# APZ42_028630 (Proteasome subunit beta type-1) in Daphnia magna

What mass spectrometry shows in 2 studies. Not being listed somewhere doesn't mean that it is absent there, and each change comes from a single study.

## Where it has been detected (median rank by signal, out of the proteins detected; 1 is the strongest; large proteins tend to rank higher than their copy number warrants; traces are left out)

gut  #450 of 5000 (1 study)
whole body  #550 of 4400 (1 study)
whole organism  #750 of 2300 (1 study)